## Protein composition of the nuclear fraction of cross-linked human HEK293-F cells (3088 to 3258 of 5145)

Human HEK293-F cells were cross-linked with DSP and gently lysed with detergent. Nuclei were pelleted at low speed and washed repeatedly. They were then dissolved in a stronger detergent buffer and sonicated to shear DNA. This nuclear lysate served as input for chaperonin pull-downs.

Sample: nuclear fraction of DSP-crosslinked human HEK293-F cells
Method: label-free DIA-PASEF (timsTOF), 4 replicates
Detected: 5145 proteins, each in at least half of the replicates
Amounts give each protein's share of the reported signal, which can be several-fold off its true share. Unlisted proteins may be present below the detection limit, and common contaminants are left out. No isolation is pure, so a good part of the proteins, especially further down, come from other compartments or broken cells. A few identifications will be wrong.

| rank | gene | name | share (ppm) | seen in | annotated in |
| --- | --- | --- | --- | --- | --- |
| 3088 | ARVCF | Splicing regulator ARVCF | 23 | 4/4 | cell junction and adherens junction |
| 3089 | SMURF1 | E3 ubiquitin-protein ligase SMURF1 | 23 | 4/4 | cytoplasm and cell membrane |
| 3090 | PMS2 | Mismatch repair endonuclease PMS2 | 23 | 4/4 | nucleus |
| 3091 | FERMT2 | Fermitin family homolog 2 | 22 | 4/4 | cytoplasm and cell cortex |
| 3092 | FLCN | Folliculin | 22 | 4/4 | lysosome and cytoplasm |
| 3093 | SEPTIN6 | Septin-6 | 22 | 4/4 | cytoplasm and cytoskeleton |
| 3094 | SENP5 | Sentrin-specific protease 5 | 22 | 4/4 | nucleus and nucleolus |
| 3095 | TMTC3 | Protein O-mannosyl-transferase TMTC3 | 22 | 4/4 | membrane and endoplasmic reticulum |
| 3096 | SCYL2 | SCY1-like protein 2 | 22 | 4/4 | cytoplasmic vesicle and clathrin-coated vesicle |
| 3097 | CEBPB | CCAAT/enhancer-binding protein beta | 22 | 4/4 | nucleus and cytoplasm |
| 3098 | HOXA10 | Homeobox protein Hox-A10 | 22 | 4/4 | nucleus |
| 3099 | HIP1R | Huntingtin-interacting protein 1-related protein | 22 | 4/4 | cytoplasm and perinuclear region |
| 3100 | MIA2 | Melanoma inhibitory activity protein 2 | 22 | 4/4 | endoplasmic reticulum |
| 3101 | CLUH | Clustered mitochondria protein homolog | 22 | 4/4 |  |
| 3102 | USP36 | Ubiquitin carboxyl-terminal hydrolase 36 | 22 | 4/4 | nucleus and nucleolus |
| 3103 | KIF18B | Kinesin-like protein KIF18B | 22 | 4/4 | nucleus and cytoplasm |
| 3104 | BBX | HMG box transcription factor BBX | 22 | 4/4 | nucleus |
| 3105 | LAMTOR3 | Ragulator complex protein LAMTOR3 | 22 | 4/4 | late endosome membrane |
| 3106 | ZNF444 | Zinc finger protein 444 | 22 | 4/4 | nucleus |
| 3107 | KANSL2 | KAT8 regulatory NSL complex subunit 2 | 22 | 4/4 | nucleus and mitochondrion |
| 3108 | JUND | Transcription factor JunD | 22 | 4/4 | nucleus |
| 3109 | ARIH1 | E3 ubiquitin-protein ligase ARIH1 | 22 | 4/4 | cytoplasm and nucleus |
| 3110 | CHMP2A | Charged multivesicular body protein 2a | 22 | 4/4 | late endosome membrane and nucleus |
| 3111 | TBL1X | F-box-like/WD repeat-containing protein TBL1X | 22 | 4/4 | nucleus |
| 3112 | MTX3 | Metaxin-3 | 22 | 4/4 | mitochondrion |
| 3113 | TFDP1 | Transcription factor Dp-1 | 22 | 4/4 | nucleus and cytoplasm |
| 3114 | DDX11 | ATP-dependent DNA helicase DDX11 | 22 | 4/4 | nucleus and nucleolus |
| 3115 | ATP6V1G1 | V-type proton ATPase subunit G 1 | 22 | 4/4 | apical cell membrane |
| 3116 | TP53BP2 | Apoptosis-stimulating of p53 protein 2 | 22 | 4/4 | cytoplasm and perinuclear region |
| 3117 | EPHA7 | Ephrin type-A receptor 7 | 22 | 4/4 | cell membrane |
| 3118 | PCGF2 | Polycomb group RING finger protein 2 | 22 | 4/4 | nucleus |
| 3119 | MRPS18A | Large ribosomal subunit protein mL66 | 22 | 4/4 | mitochondrion |
| 3120 | PSME4 | Proteasome activator complex subunit 4 | 22 | 4/4 | cytoplasm and cytosol |
| 3121 | ERMP1 | Endoplasmic reticulum metallopeptidase 1 | 22 | 4/4 | endoplasmic reticulum |
| 3122 | VAC14 | Protein VAC14 homolog | 22 | 4/4 | endosome membrane and microsome membrane |
| 3123 | STIM1 | Stromal interaction molecule 1 | 22 | 4/4 | cell membrane and endoplasmic reticulum |
| 3124 | KLHL4 | Kelch-like protein 4 | 22 | 3/4 | cytoplasm and cytoskeleton |
| 3125 | MRPS26 | Small ribosomal subunit protein mS26 | 22 | 4/4 | mitochondrion |
| 3126 | AFG3L2 | Mitochondrial inner membrane m-AAA protease component AFG3L2 | 22 | 4/4 | mitochondrion |
| 3127 | MED13L | Mediator of RNA polymerase II transcription subunit 13-like | 22 | 4/4 | nucleus |
| 3128 | MED18 | Mediator of RNA polymerase II transcription subunit 18 | 22 | 4/4 | nucleus |
| 3129 | MRS2 | Magnesium transporter MRS2 homolog, mitochondrial | 22 | 3/4 | mitochondrion |
| 3130 | XPO4 | Exportin-4 | 22 | 4/4 | cytoplasm and nucleus |
| 3131 | TTC14 | Tetratricopeptide repeat protein 14 | 22 | 4/4 |  |
| 3132 | MAN1B1 | Endoplasmic reticulum mannosyl-oligosaccharide 1,2-alpha-mannosidase | 22 | 4/4 | endoplasmic reticulum |
| 3133 | USF2 | Upstream stimulatory factor 2 | 22 | 4/4 | nucleus |
| 3134 | KMT2B | Histone-lysine N-methyltransferase 2B | 22 | 4/4 | nucleus |
| 3135 | SAMHD1 | Deoxynucleoside triphosphate triphosphohydrolase SAMHD1 | 22 | 4/4 | nucleus and chromosome |
| 3136 | UFSP2 | Ufm1-specific protease 2 | 22 | 4/4 | endoplasmic reticulum and cytoplasm |
| 3137 | UROD | Uroporphyrinogen decarboxylase | 22 | 4/4 | cytoplasm and cytosol |
| 3138 | RIOX1 | Ribosomal oxygenase 1 | 22 | 4/4 | nucleus and nucleolus |
| 3139 | XPR1 | Solute carrier family 53 member 1 | 22 | 4/4 | cell membrane |
| 3140 | PEX5 | Peroxisomal targeting signal 1 receptor | 22 | 3/4 | cytoplasm and cytosol |
| 3141 | EXOC6 | Exocyst complex component 6 | 22 | 4/4 | cytoplasm and perinuclear region |
| 3142 | YKT6 | Synaptobrevin homolog YKT6 | 22 | 4/4 | cytoplasm and cytosol |
| 3143 | ERGIC1 | Endoplasmic reticulum-Golgi intermediate compartment protein 1 | 22 | 4/4 | endoplasmic reticulum and Golgi |
| 3144 | RRP36 | Ribosomal RNA processing protein 36 homolog | 22 | 4/4 | nucleus and nucleolus |
| 3145 | TENT4B | Terminal nucleotidyltransferase 4B | 22 | 4/4 |  |
| 3146 | GOLGA4 | Golgin subfamily A member 4 | 22 | 4/4 | cytoplasm and Golgi |
| 3147 | SPECC1L | Cytospin-A | 22 | 4/4 | cytoplasm and cytoskeleton |
| 3148 | SCMH1 | Polycomb protein SCMH1 | 22 | 4/4 | nucleus |
| 3149 | OXSR1 | Serine/threonine-protein kinase OSR1 | 22 | 4/4 | cytoplasm |
| 3150 | GPATCH1 | G patch domain-containing protein 1 | 22 | 4/4 |  |
| 3151 | RBM19 | Probable RNA-binding protein 19 | 22 | 4/4 | nucleus and nucleolus |
| 3152 | POLR1H | DNA-directed RNA polymerase I subunit RPA12 | 22 | 4/4 | nucleus and nucleolus |
| 3153 | BROX | BRO1 domain-containing protein BROX | 22 | 4/4 | nucleus |
| 3154 | EIF2A | Eukaryotic translation initiation factor 2A | 22 | 4/4 |  |
| 3155 | TOMM34 | Mitochondrial import receptor subunit TOM34 | 22 | 4/4 | cytoplasm and mitochondrion |
| 3156 | RSBN1L | Lysine-specific demethylase RSBN1L | 22 | 4/4 | nucleus |
| 3157 | FAM89A | Protein FAM89A | 22 | 4/4 |  |
| 3158 | ITSN1 | Intersectin-1 | 22 | 4/4 | endomembrane system and synapse |
| 3159 | INO80B | INO80 complex subunit B | 22 | 4/4 | nucleus and nucleolus |
| 3160 | GMFB | Glia maturation factor beta | 22 | 4/4 |  |
| 3161 | RAP2B | Ras-related protein Rap-2b | 22 | 4/4 | recycling endosome membrane |
| 3162 | TRIP6 | Thyroid receptor-interacting protein 6 | 22 | 4/4 | cytoplasm and cytoskeleton |
| 3163 | GLOD4 | Glyoxalase domain-containing protein 4 | 22 | 4/4 | mitochondrion |
| 3164 | PUS7 | Pseudouridylate synthase 7 homolog | 22 | 4/4 | nucleus |
| 3165 | AGPS | Alkyldihydroxyacetonephosphate synthase, peroxisomal | 22 | 4/4 | peroxisome |
| 3166 | STAU2 | Double-stranded RNA-binding protein Staufen homolog 2 | 22 | 4/4 | cytoplasm and nucleus |
| 3167 | BCL7A | B-cell CLL/lymphoma 7 protein family member A | 22 | 4/4 |  |
| 3168 | BCR | Breakpoint cluster region protein | 22 | 3/4 | postsynaptic density and cell projection |
| 3169 | HBS1L | HBS1-like protein | 22 | 4/4 | cytoplasm |
| 3170 | CALM1/CALM2/CALM3 | Calmodulin-1 | 22 | 4/4 | cytoplasm and cytoskeleton |
| 3171 | KHDC4 | KH homology domain-containing protein 4 | 22 | 4/4 | nucleus and cytoplasm |
| 3172 | CC2D1A | Coiled-coil and C2 domain-containing protein 1A | 22 | 4/4 | cytoplasm and nucleus |
| 3173 | STRIP1 | Striatin-interacting protein 1 | 22 | 4/4 | cytoplasm |
| 3174 | ATAD3B | ATPase family AAA domain-containing protein 3B | 22 | 4/4 | mitochondrion |
| 3175 | RBL1 | Retinoblastoma-like protein 1 | 21 | 4/4 | nucleus |
| 3176 | GAN | Gigaxonin | 21 | 4/4 | cytoplasm and cytoskeleton |
| 3177 | KLF4 | Krueppel-like factor 4 | 21 | 4/4 | nucleus and cytoplasm |
| 3178 | ARNT | Aryl hydrocarbon receptor nuclear translocator | 21 | 4/4 | nucleus |
| 3179 | OSBPL8 | Oxysterol-binding protein-related protein 8 | 21 | 4/4 | endoplasmic reticulum and nucleus |
| 3180 | NUFIP2 | FMR1-interacting protein NUFIP2 | 21 | 4/4 | nucleus and cytoplasm |
| 3181 | CMPK1 | UMP-CMP kinase | 21 | 4/4 | nucleus and cytoplasm |
| 3182 | GSTM3 | Glutathione S-transferase Mu 3 | 21 | 4/4 | cytoplasm |
| 3183 | NIPSNAP1 | Protein NipSnap homolog 1 | 21 | 4/4 | mitochondrion |
| 3184 | CCDC50 | Coiled-coil domain-containing protein 50 | 21 | 4/4 | cytoplasm |
| 3185 | EXOC4 | Exocyst complex component 4 | 21 | 4/4 | midbody and midbody ring |
| 3186 | ATP5MK | ATP synthase F(0) complex subunit k, mitochondrial | 21 | 4/4 | mitochondrion |
| 3187 | NECTIN2 | Nectin-2 | 21 | 4/4 | cell membrane |
| 3188 | PDE12 | 2',5'-phosphodiesterase 12 | 21 | 4/4 | mitochondrion |
| 3189 | DERA | Deoxyribose-phosphate aldolase | 21 | 4/4 | cytoplasm and cytoplasmic granule |
| 3190 | ANKHD1 | Ankyrin repeat and KH domain-containing protein 1 | 21 | 4/4 | cytoplasm |
| 3191 | DLG5 | Disks large homolog 5 | 21 | 4/4 | cell junction and cell membrane |
| 3192 | PACSIN2 | Protein kinase C and casein kinase substrate in neurons protein 2 | 21 | 4/4 | cytoplasm and cytoskeleton |
| 3193 | SLBP | Histone RNA hairpin-binding protein | 21 | 4/4 | cytoplasm and nucleus |
| 3194 | VPS25 | Vacuolar protein-sorting-associated protein 25 | 21 | 4/4 | cytoplasm and endosome membrane |
| 3195 | ANKRD17 | Ankyrin repeat domain-containing protein 17 | 21 | 4/4 | cytoplasm and nucleus |
| 3196 | ORC1 | Origin recognition complex subunit 1 | 21 | 4/4 | nucleus |
| 3197 | PRKAR1A | cAMP-dependent protein kinase type I-alpha regulatory subunit | 21 | 4/4 | cell membrane |
| 3198 | EPB41L5 | Band 4.1-like protein 5 | 21 | 4/4 | cytoplasm and cell junction |
| 3199 | ITPA | Inosine triphosphate pyrophosphatase | 21 | 3/4 | cytoplasm |
| 3200 | VTI1B | Vesicle transport through interaction with t-SNAREs homolog 1B | 21 | 3/4 | early endosome membrane and late endosome membrane |
| 3201 | MCTS1 | Malignant T-cell-amplified sequence 1 | 21 | 4/4 | cytoplasm |
| 3202 | TMED2 | Transmembrane emp24 domain-containing protein 2 | 21 | 4/4 | cytoplasmic vesicle membrane and cytoplasmic vesicle |
| 3203 | TRMT6 | tRNA (adenine(58)-N(1))-methyltransferase non-catalytic subunit TRM6 | 21 | 4/4 | nucleus |
| 3204 | RBMS1 | RNA-binding motif, single-stranded-interacting protein 1 | 21 | 4/4 | nucleus |
| 3205 | E2F3 | Transcription factor E2F3 | 21 | 4/4 | nucleus |
| 3206 | KANSL1 | KAT8 regulatory NSL complex subunit 1 | 21 | 4/4 | nucleus and chromosome |
| 3207 | AGAP3 | Arf-GAP with GTPase, ANK repeat and PH domain-containing protein 3 | 21 | 4/4 | cytoplasm |
| 3208 | MSANTD7 | Myb/SANT-like DNA-binding domain-containing protein 7 | 21 | 4/4 |  |
| 3209 | RAB18 | Ras-related protein Rab-18 | 21 | 4/4 | endoplasmic reticulum and Golgi |
| 3210 | ARL1 | ADP-ribosylation factor-like protein 1 | 21 | 4/4 | Golgi and membrane |
| 3211 | METTL16 | RNA N(6)-adenosine-methyltransferase METTL16 | 21 | 4/4 | nucleus and cytoplasm |
| 3212 | HSDL2 | Hydroxysteroid dehydrogenase-like protein 2 | 21 | 4/4 | peroxisome and mitochondrion |
| 3213 | ZHX1 | Zinc fingers and homeoboxes protein 1 | 21 | 4/4 | nucleus |
| 3214 | TRAPPC4 | Trafficking protein particle complex subunit 4 | 21 | 4/4 | postsynaptic cell membrane and Golgi |
| 3215 | SETD1B | Histone-lysine N-methyltransferase SETD1B | 21 | 4/4 | nucleus and chromosome |
| 3216 | TTC1 | Tetratricopeptide repeat protein 1 | 21 | 4/4 |  |
| 3217 | GBF1 | Golgi-specific brefeldin A-resistance guanine nucleotide exchange factor 1 | 21 | 4/4 |  |
| 3218 | METTL1 | tRNA (guanine-N(7)-)-methyltransferase | 21 | 4/4 | nucleus |
| 3219 | TBK1 | Serine/threonine-protein kinase TBK1 | 21 | 4/4 | cytoplasm |
| 3220 | BOLA2 | BolA-like protein 2 | 21 | 4/4 | cytoplasm and nucleus |
| 3221 | MYO19 | Unconventional myosin-XIX | 21 | 4/4 | mitochondrion and cytoplasm |
| 3222 | ICE1 | Little elongation complex subunit 1 | 21 | 4/4 | nucleus and cajal body |
| 3223 | LRCH4 | Leucine-rich repeat and calponin homology domain-containing protein 4 | 21 | 4/4 | cell membrane |
| 3224 | STXBP4 | Syntaxin-binding protein 4 | 21 | 4/4 | cytoplasm |
| 3225 | GET4 | Golgi to ER traffic protein 4 homolog | 21 | 4/4 | cytoplasm and cytosol |
| 3226 | ATP1B3 | Sodium/potassium-transporting ATPase subunit beta-3 | 21 | 4/4 | apical cell membrane and basolateral cell membrane |
| 3227 | NEFM | Neurofilament medium polypeptide | 21 | 4/4 | cytoplasm and cytoskeleton |
| 3228 | SRSF8 | Serine/arginine-rich splicing factor 8 | 21 | 3/4 | nucleus |
| 3229 | NAF1 | H/ACA ribonucleoprotein complex non-core subunit NAF1 | 21 | 4/4 | cytoplasm and nucleus |
| 3230 | MAEA | E3 ubiquitin-protein transferase MAEA | 21 | 4/4 | cytoplasm and nucleus |
| 3231 | CCDC174 | Coiled-coil domain-containing protein 174 | 21 | 4/4 | nucleus |
| 3232 | MED19 | Mediator of RNA polymerase II transcription subunit 19 | 21 | 4/4 | nucleus |
| 3233 | RAD17 | Cell cycle checkpoint protein RAD17 | 21 | 4/4 | nucleus and chromosome |
| 3234 | EIF4G3 | Eukaryotic translation initiation factor 4 gamma 3 | 21 | 4/4 |  |
| 3235 | FLYWCH1 | FLYWCH-type zinc finger-containing protein 1 | 21 | 4/4 | nucleus and chromosome |
| 3236 | FBRSL1 | Fibrosin-1-like protein | 21 | 4/4 |  |
| 3237 | MAGED1 | Melanoma-associated antigen D1 | 21 | 4/4 | cytoplasm and cell membrane |
| 3238 | CEP170 | Centrosomal protein of 170 kDa | 21 | 4/4 | cytoplasm and cytoskeleton |
| 3239 | ZNF217 | Zinc finger protein 217 | 21 | 4/4 | nucleus |
| 3240 | PGRMC1 | Membrane-associated progesterone receptor component 1 | 21 | 4/4 | microsome membrane and smooth endoplasmic reticulum membrane |
| 3241 | AKAP9 | A-kinase anchor protein 9 | 21 | 4/4 | Golgi and cytoplasm |
| 3242 | SARS1 | Serine--tRNA ligase, cytoplasmic | 21 | 4/4 | cytoplasm and nucleus |
| 3243 | EXOC8 | Exocyst complex component 8 | 21 | 4/4 | cytoplasm and perinuclear region |
| 3244 | INTS6L | Integrator complex subunit 6-like | 21 | 4/4 |  |
| 3245 | B4GALT7 | Beta-1,4-galactosyltransferase 7 | 21 | 4/4 | Golgi |
| 3246 | CCDC88A | Girdin | 21 | 4/4 | cell membrane and cytoplasm |
| 3247 | PSME2 | Proteasome activator complex subunit 2 | 21 | 4/4 |  |
| 3248 | ZEB2 | Zinc finger E-box-binding homeobox 2 | 21 | 4/4 |  |
| 3249 | ABCF1 | ATP-binding cassette sub-family F member 1 | 21 | 4/4 | cytoplasm and nucleus |
| 3250 | MTOR | Serine/threonine-protein kinase mTOR | 21 | 4/4 | lysosome and endoplasmic reticulum |
| 3251 | PLEKHG3 | Pleckstrin homology and RhoGEF domain containing G3 | 21 | 4/4 |  |
| 3252 | NME7 | Nucleoside diphosphate kinase homolog 7 | 21 | 4/4 | cytoplasm and cytoskeleton |
| 3253 | MGMT | Methylated-DNA--protein-cysteine methyltransferase | 21 | 4/4 | nucleus |
| 3254 | TRIO | Triple functional domain protein | 21 | 4/4 | cytoplasm and cell projection |
| 3255 | LIN37 | Protein lin-37 homolog | 21 | 4/4 |  |
| 3256 | CASZ1 | Zinc finger protein castor homolog 1 | 21 | 4/4 | nucleus |
| 3257 | ELP2 | Elongator complex protein 2 | 21 | 4/4 | cytoplasm and nucleus |
| 3258 | POLDIP2 | Polymerase delta-interacting protein 2 | 21 | 4/4 | mitochondrion and nucleus |